LCD1 (DNA damage checkpoint protein LCD1) in Saccharomyces cerevisiae

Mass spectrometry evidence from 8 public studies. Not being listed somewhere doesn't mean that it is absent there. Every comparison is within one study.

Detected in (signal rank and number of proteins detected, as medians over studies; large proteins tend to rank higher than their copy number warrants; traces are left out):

  cultured cells  rank 2300 of 3900 (5 studies, 560 to 2700)

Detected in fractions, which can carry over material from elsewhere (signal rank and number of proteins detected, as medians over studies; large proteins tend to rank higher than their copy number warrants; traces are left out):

  cultured cells, chromatin  rank 670 of 4600 (1 study)

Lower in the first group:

  2 h glycerol at 37°C vs glucose, wild type — Saccharomyces cerevisiae BY4741 cells — 1.7x (n=4)
  oleate vs glucose as carbon source — whole cells of Saccharomyces cerevisiae strain BY4741 — quantified only in glucose (n=4)

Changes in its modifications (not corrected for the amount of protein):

  S182 phosphorylation (Q04377): starvation vs exponential growth — Saccharomyces cerevisiae BY4741 cells — 2.3x higher (n=2)